# Whole-cell proteome of chicken limb-bud micromass cultures at day 6 versus day 1 of chondrogenesis (rows 1–280 of 2801)

Mesenchymal cells from chicken embryonic limb buds were grown as high-density micromass cultures, a standard model in which progenitors condense and spontaneously form cartilage nodules. Lysates from day 6, when cartilage matrix is being laid down, are compared with day-1 cultures of undifferentiated progenitors.

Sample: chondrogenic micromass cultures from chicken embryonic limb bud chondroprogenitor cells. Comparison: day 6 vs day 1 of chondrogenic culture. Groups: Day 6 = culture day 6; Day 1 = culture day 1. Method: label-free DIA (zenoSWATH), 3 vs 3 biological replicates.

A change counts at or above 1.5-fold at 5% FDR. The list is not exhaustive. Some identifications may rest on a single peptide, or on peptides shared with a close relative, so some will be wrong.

Of 5442 proteins tested, 1301 were higher and 1500 lower in “Day 6” than in “Day 1”.

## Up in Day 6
Symbol,Protein,Fold change,Same direction in
SCIN,Adseverin,23-fold,3/3
akr,Aldo-keto reductase,19-fold,3/3
COL10A1,C1q domain-containing protein,17-fold,3/3
bFGF,Fibroblast growth factor,17-fold,3/3
MYLK,"Myosin light chain kinase, smooth muscle",15-fold,3/3
COL14A1,Collagen alpha-1(XIV) chain,14-fold,3/3
TGM2,TGc domain-containing protein,14-fold,3/3
IL-18,Interleukin-18,12-fold,3/3
MAOA,Amino_oxidase domain-containing protein,12-fold,3/3
TMEM106B,Uncharacterized protein,12-fold,3/3
COL8A2,C1q domain-containing protein,12-fold,3/3
FABP,Heart fatty acid binding protein,11-fold,3/3
FAP,Dipeptidyl peptidase 4,11-fold,3/3
ENPP6,Choline-specific glycerophosphodiester phosphodiesterase,9.5-fold,3/3
A0A1D5PME9,Leucine rich repeat containing 15,9.4-fold,3/3
NFIB,Nuclear factor 1,8.9-fold,3/3
CASQ2,Calsequestrin,8.7-fold,3/3
NIT1,CN hydrolase domain-containing protein,8.4-fold,3/3
PDXK,Pyridoxal kinase,8.2-fold,3/3
F1NIU4,LIM zinc-binding domain-containing protein,8-fold,3/3
AKR1E2,Aldo_ket_red domain-containing protein,8-fold,3/3
A0A1D5NWV2,PTB domain-containing protein,7.9-fold,3/3
LDHA,L-lactate dehydrogenase,7.8-fold,3/3
C1QTNF3,C1q domain-containing protein,7.7-fold,3/3
CST3,Cystatin domain-containing protein,7.6-fold,3/3
THBS2,Thrombospondin-2,7.5-fold,3/3
KDELR3,ER lumen protein-retaining receptor,7.3-fold,3/3
PGM1,Uncharacterized protein,7.3-fold,3/3
SDC2,Syndecan,7-fold,3/3
COL6A3,Collagen alpha-3(VI) chain,7-fold,3/3
A0A1D5PVT6,LAM_G_DOMAIN domain-containing protein,6.9-fold,3/3
NFIC,Nuclear factor 1,6.9-fold,3/3
PDLIM5,Uncharacterized protein,6.6-fold,3/3
EPDR1,Uncharacterized protein,6.6-fold,3/3
PSPH,O-phosphoserine phosphohydrolase,6.4-fold,3/3
GSTT1L,Glutathione transferase,6.4-fold,3/3
KCTD12,BTB domain-containing protein,6.3-fold,3/3
I6ZIP5,Aminopeptidase,6.3-fold,3/3
GLT8D2,Uncharacterized protein,6.1-fold,3/3
L3HYPDH,Trans-3-hydroxy-L-proline dehydratase,6-fold,3/3
COL1A1,Collagen alpha-1(I) chain,6-fold,3/3
BG12,BG12,6-fold,3/3
HAGH,"Hydroxyacylglutathione hydrolase, mitochondrial",5.9-fold,3/3
PLOD1,Procollagen-lysine 5-dioxygenase,5.9-fold,3/3
EMP2,Epithelial membrane protein 2,5.9-fold,3/3
P37NB,p37NB protein,5.9-fold,3/3
COL6A1,Collagen alpha-1(VI) chain,5.8-fold,3/3
COL12A1,Collagen alpha-1(XII) chain,5.8-fold,3/3
SH3PXD2A,Uncharacterized protein,5.8-fold,3/3
RCJMB04_8j5,Syntrophin beta 1,5.5-fold,3/3
ARSB,Sulfatase domain-containing protein,5.5-fold,3/3
CPQ,Carboxypeptidase Q,5.4-fold,3/3
GALC,Galactocerebrosidase,5.4-fold,3/3
KIF6,Kinesin-like protein,5.4-fold,3/3
CSTB,Cystatin domain-containing protein,5.3-fold,3/3
GLB1,Beta-galactosidase,5.3-fold,3/3
GMDS,GDP-D-mannose dehydratase,5.3-fold,3/3
ARSH,Arylsulfatase,5.2-fold,3/3
NFIA,Nuclear factor 1,5.2-fold,3/3
COL1A2,Collagen alpha-2(I) chain,5.2-fold,3/3
LDB3,PDZ domain-containing protein,5.1-fold,2/2
CTSA,Carboxypeptidase,5.1-fold,3/3
GAAGSD,P-type domain-containing protein,5.1-fold,3/3
SERPINE2,SERPIN domain-containing protein,5-fold,3/3
TNFRSF21,Uncharacterized protein,5-fold,3/3
WIPI1,Uncharacterized protein,5-fold,3/3
HEXA,Beta-N-acetylhexosaminidase,5-fold,3/3
CD63,Tetraspanin,5-fold,3/3
ME1,Malic enzyme,4.9-fold,3/3
Q7LZ78,"Calcimedin, 32K",4.9-fold,3/3
BDH2,Uncharacterized protein,4.9-fold,3/3
BBOX1,Gamma-butyrobetaine hydroxylase,4.8-fold,3/3
AOC3,Amine oxidase,4.8-fold,3/3
DEC205,Lymphocyte antigen 75,4.8-fold,3/3

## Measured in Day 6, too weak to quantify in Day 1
Id,Protein name,Replicates detected
E1C5Z3,Uncharacterized protein,3/3
GATD3AL2,Uncharacterized protein,3/3
B0LY48,Calbindin,3/3
EXFABP,Extracellular fatty acid-binding protein,3/3
ADGRG2,Uncharacterized protein,3/3
PHYKPL,Uncharacterized protein,3/3
DPYS,Amidohydro-rel domain-containing protein,3/3
AQP3,Aquaglyceroporin-3,3/3
GCHFR,GTP cyclohydrolase 1 feedback regulatory protein,3/3
HTRA3,Uncharacterized protein,3/3
CALB2,Calretinin,3/3
Q9I898,Dolichyl-diphosphooligosaccharide--protein glycosyltransferase subunit DAD1,3/3
CYP4V2,Uncharacterized protein,3/3
TMEM45A,Uncharacterized protein,3/3
A0A3Q2U481,LIM domain binding 3,3/3
AQP1,Aquaporin-1,3/3
ALDH3B2,Aldehyde dehydrogenase,3/3
TIMP3,Tissue inhibitor of metalloproteinase 3,3/3
APOBEC2,CMP/dCMP-type deaminase domain-containing protein,3/3
MELTF,Ovotransferrin,3/3
NAT8,N-acetyltransferase domain-containing protein,3/3
PLPP1,Lipid phosphate phosphohydrolase 1,3/3
SMYD1,Uncharacterized protein,3/3
CDCP1,Uncharacterized protein,3/3
CHODL,C-type lectin domain-containing protein,3/3
F13A1,TGc domain-containing protein,3/3
GLRX,Glutaredoxin-1,3/3
NRIP2,Asp_protease domain-containing protein,3/3
NYGGF4,NYGGF4 protein,3/3
SGSH,Uncharacterized protein,3/3
CYB5D2,Cytochrome b5 heme-binding domain-containing protein,3/3
ENPP2,Uncharacterized protein,3/3
RNF216,RING-type domain-containing protein,3/3
CD9,Tetraspanin,3/3
RCJMB04_15n4,Receptor-interacting serine/threonine-protein kinase 2,3/3
STAT6,SH2 domain-containing protein,3/3
CKMT2,Creatine kinase,3/3
HOXB13,Homeobox domain-containing protein,3/3
ITGA2,VWFA domain-containing protein,3/3
VSIG10L,Ig-like domain-containing protein,3/3
MATN1,Cartilage matrix protein,3/3
DDO,DAO domain-containing protein,3/3
AADAC,Uncharacterized protein,3/3
CSGALNACT1,Hexosyltransferase,3/3
E1C8B3,Uncharacterized protein,3/3
GBGT1,"Globoside alpha-1,3-N-acetylgalactosaminyltransferase 1",3/3
TNFAIP8L3,Uncharacterized protein,3/3
SMPDL3A,Acid sphingomyelinase-like phosphodiesterase,3/3
LGALS3,Galectin,3/3
MYBPC1,Uncharacterized protein,3/3
TPCN3,Two pore channel 3,3/3
ANO3,Anoctamin,3/3
TRPV2,ANK_REP_REGION domain-containing protein,3/3
SERINC5,Serine incorporator 5,3/3
NAAA,Ceramidase,3/3
Q9YGP0,Clusterin,3/3
CMKLR1,Chemokine-like receptor 1,3/3

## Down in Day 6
Gene,Protein,Fold change,Same direction in
Hsp25,Heat shock protein 25,49-fold,3/3
LOC107050717,Uncharacterized protein,34-fold,3/3
GRPEL1,GrpE protein homolog,31-fold,3/3
HNRNPH2,Uncharacterized protein,29-fold,3/3
MYL12A,Uncharacterized protein,17-fold,3/3
COX7A2L,Uncharacterized protein,17-fold,3/3
RCJMB04_14f6,HABP4_PAI-RBP1 domain-containing protein,16-fold,3/3
NUP62,Nsp1_C domain-containing protein,15-fold,2/2
PCNP,PEST proteolytic signal-containing nuclear protein,13-fold,3/3
RBMXL1,RRM domain-containing protein,13-fold,3/3
CNN2,Calponin,13-fold,3/3
TUBA4A,Tubulin alpha chain,12-fold,3/3
TFRC,Transferrin receptor protein 1,12-fold,3/3
MRI1,Methylthioribose-1-phosphate isomerase,11-fold,3/3
RPS28,40S ribosomal protein S28,11-fold,3/3
SH3GL1,Endophilin-A2,11-fold,3/3
YBX3,CSD domain-containing protein,11-fold,3/3
DUT,Deoxyuridine 5'-triphosphate nucleotidohydrolase,11-fold,3/3
NDUFS6,zf-CHCC domain-containing protein,10-fold,2/2
ACTBL2,Uncharacterized protein,10-fold,3/3
INTS5,INTS5_C domain-containing protein,10-fold,3/3
RCN2,Uncharacterized protein,10-fold,3/3
A0A3Q2TS28,Protein HGH1 homolog,9.9-fold,2/2
PLIN4,Perilipin,9.9-fold,3/3
FAU,40S ribosomal protein S30,9.9-fold,3/3
ARG2,Arginase,9.8-fold,3/3
SMC1A,Uncharacterized protein,9.7-fold,2/2
LOC100859737,Tubulin alpha chain,9.6-fold,3/3
O57580,High molecular mass nuclear antigen,9.5-fold,2/2
A0A3Q2U7Q1,Uncharacterized protein,9.2-fold,3/3
NUP153,Uncharacterized protein,8.8-fold,3/3
IGBP1,Uncharacterized protein,8.4-fold,2/2
LOC112530285,SAP domain-containing protein,8.2-fold,2/2
RPS19,Uncharacterized protein,8.1-fold,3/3
MCM6,DNA helicase,8-fold,3/3
MPHOSPH6,Uncharacterized protein,7.9-fold,2/2
UQCRB,Cytochrome b-c1 complex subunit 7,7.9-fold,3/3
KPNA2,Importin subunit alpha,7.8-fold,2/2
CHRAC1,CBFD_NFYB_HMF domain-containing protein,7.8-fold,3/3
UBAP2L,UBA domain-containing protein,7.7-fold,3/3
ISCU,NifU_N domain-containing protein,7.7-fold,2/2
NDUFS5,Complex I-15 kDa,7.5-fold,2/2
TUBB4B,Tubulin beta chain,7.5-fold,3/3
LOC100859737,Tubulin alpha chain,7.3-fold,3/3
TIE1,Receptor protein-tyrosine kinase,7.2-fold,3/3
SF3A3,Matrin-type domain-containing protein,7.1-fold,3/3
PDLIM4,PDZ and LIM domain protein 4,7-fold,2/2
SFSWAP,Uncharacterized protein,7-fold,2/2
LOC107050177,CBFD_NFYB_HMF domain-containing protein,7-fold,2/2
LSP1P1,Uncharacterized protein,7-fold,2/2
PCDH18,Uncharacterized protein,6.9-fold,2/2
ST13P5,TPR_REGION domain-containing protein,6.8-fold,3/3
A0A3Q2UPU0,Uncharacterized protein,6.7-fold,2/2
MBD3,MBD domain-containing protein,6.7-fold,3/3
LOC107050018,Ribonuclease,6.6-fold,2/2
CHAF1A,Chromatin assembly factor 1 subunit A,6.5-fold,3/3
COX6A1,Cytochrome c oxidase subunit,6.5-fold,3/3
FUBP1,Uncharacterized protein,6.5-fold,3/3
FTSJ3,pre-rRNA processing protein FTSJ3,6.4-fold,3/3
NDUFS8,Complex I-23kD,6.4-fold,3/3
BID,BH3-interacting domain death agonist,6.4-fold,3/3
SMARCE1,HMG box domain-containing protein,6.4-fold,3/3
CKAP2,Uncharacterized protein,6.3-fold,3/3
BCAR3,Fcf2 domain-containing protein,6.3-fold,2/2
MCM5,DNA helicase,6.3-fold,3/3
FAM103A1,Family with sequence similarity 103 member A1,6.3-fold,2/2
SARNP,SAP domain-containing protein,6.2-fold,3/3
H2AFX,Histone H2A,6.2-fold,3/3
HELLS,Uncharacterized protein,6.2-fold,3/3
UCHL5,Ubiquitin carboxyl-terminal hydrolase,6.2-fold,3/3
PSME3,Proteasome activator complex subunit 3,6.2-fold,3/3
ETNK1,Uncharacterized protein,6.2-fold,3/3
HNRNPM,Uncharacterized protein,6.1-fold,3/3
GPC4,Uncharacterized protein,6-fold,3/3

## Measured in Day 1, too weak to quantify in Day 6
Gene or accession,Protein name,Replicates detected
Q45KQ2,Aggrecan promoter binding protein,3/3
EIF4B,RRM domain-containing protein,3/3
MBIP,Uncharacterized protein,3/3
Q90831,Transitin,3/3
HN1L,Uncharacterized protein,3/3
C8H1orf52,Uncharacterized protein,3/3
UBQLN1,Uncharacterized protein,3/3
Q9DGN8,Actin-associated protein palladin,3/3
AGBL4,Peptidase_M14 domain-containing protein,3/3
CHMP5,Uncharacterized protein,3/3
TMPO,Uncharacterized protein,3/3
HNRNPA1,Helix-destabilizing protein,3/3
A0A3Q2UMA0,HEAT repeat-containing protein 1,3/3
CFDP1,Craniofacial development protein 1,3/3
CXXC5,CXXC-type domain-containing protein,3/3
IPO4,Uncharacterized protein,3/3
DNMT3B,DNA (cytosine-5-)-methyltransferase,3/3
NFYC,Histone domain-containing protein,3/3
MCRIP1,Mapk-regulated corepressor-interacting protein 1,3/3
RPS19BP1,40S ribosomal protein S19-binding protein 1,3/3
Q6SVA7,DMRT1 isoform d,3/3
ANKLE2,LEM domain-containing protein,3/3
ATF2,Cyclic AMP-dependent transcription factor ATF-2,3/3
C8orf59,Ribosomal biogenesis factor,3/3
A0A3Q2UFU4,Uncharacterized protein,3/3
CDC42EP1,CRIB domain-containing protein,3/3
POLR2I,DNA-directed RNA polymerase subunit,3/3
A0A1D5PHB1,HEXIM P-TEFb complex subunit 1,3/3
SP1,Uncharacterized protein,3/3
CHCHD2P9,CHCH domain-containing protein,3/3
C17H9orf78,Chromosome 9 open reading frame 78,3/3
R4GG44,"Leucine rich repeat, Ig-like and transmembrane domains 3",3/3
NKD1,Protein naked cuticle homolog,3/3
RTF1,Plus3 domain-containing protein,3/3
TOMM34,Uncharacterized protein,3/3
ZIC2,Zinc finger protein Zic2,3/3
SLC17A8,Vesicular glutamate transporter 3,3/3
CREB1,cAMP response element-binding protein,3/3
MRPS36,Alpha-ketoglutarate dehydrogenase subunit 4,3/3
MZT2B,Uncharacterized protein,3/3
PITX1,Homeobox protein,3/3
FUBP3,Uncharacterized protein,3/3
PRCC,Uncharacterized protein,3/3
E1BX64,Chromobox 2,3/3
RBM33,RRM domain-containing protein,3/3
C30H19orf53,Uncharacterized protein,3/3
A0A3Q2U3M1,Uncharacterized protein,3/3
A0A3Q2UD98,EMI domain-containing protein,3/3
A0A3Q2UQ22,DNA-directed RNA polymerase subunit,3/3
NOL12,Nucleolar protein 12,3/3
CDC42EP4,CRIB domain-containing protein,3/3
RCJMB04_10e2,t-SNARE coiled-coil homology domain-containing protein,3/3
POM121C,Uncharacterized protein,3/3
WTAP,Female-lethal(2)D homolog,3/3
MFF,Uncharacterized protein,3/3
PEX14,Peroxin-14,3/3
HOXA10,Homeobox domain-containing protein,3/3
LOC107057175,Nbl1_Borealin_N domain-containing protein,3/3
BCL9,BCL9 domain-containing protein,3/3
NUFIP2,Uncharacterized protein,3/3
TCF12,Transcription factor 12,3/3
AVEN,Uncharacterized protein,3/3
WBP4,WW domain-binding protein 4,3/3
CAMLG,Calcium signal-modulating cyclophilin ligand,3/3
MYO1A,Unconventional myosin-Ia,3/3
SNRNP27,U4/U6.U5 small nuclear ribonucleoprotein 27 kDa protein,3/3
LSM14B,Uncharacterized protein,3/3
TP53I11,Tumor protein p53-inducible protein 11,3/3
RCJMB04_3h16,SR-related CTD associated factor 4,3/3
RCJMB04_4l20,t-SNARE coiled-coil homology domain-containing protein,3/3
RCJMB04_23f9,Vestigial like family member 4,3/3
RBPMS,RRM domain-containing protein,3/3
Nsl1/DC31,Nsl1 protein,3/3
SAMD4B,PI-PLC Y-box domain-containing protein,3/3
HAUS2,Uncharacterized protein,3/3

Cartilage matrix protein (matrilin-1) is detected on day 6 but not on day 1, and type X and type XIV collagens, thrombospondin-2 and syndecan rise, marking active matrix production. Heat shock protein 25 drops almost fifty-fold and the transferrin receptor falls, while calsequestrin and smooth-muscle myosin light chain kinase increase, suggesting contributions from non-chondrogenic cells that share the culture.